Bacteroides thetaiotaomicron BT_3073 – tRNA-dihydrouridine synthase (EC 1.3.1.-) [Q8A382]

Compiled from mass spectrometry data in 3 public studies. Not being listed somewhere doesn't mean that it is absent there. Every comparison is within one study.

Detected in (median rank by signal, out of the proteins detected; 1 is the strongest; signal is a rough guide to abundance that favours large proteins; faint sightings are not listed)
cultured cells (Bacteroides thetaiotaomicron with Agathobacter rectalis) [#1000 of 2000 (1 study)]
cultured cells [#1100 of 2000 (3 studies, 1000 to 1600)]

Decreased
mucin vs glucose as sole carbon source, in Bacteroides thetaiotaomicron VPI-5482 cultures in minimal medium: 2.4-fold (n=3)
soy protein vs glucose as sole carbon source, in Bacteroides thetaiotaomicron VPI-5482 cultures in minimal medium: 2.4-fold (n=3)
rokA (glucokinase) deletion vs wild type, in whole cells of Bacteroides thetaiotaomicron VPI-5482: 1.5-fold (n=5)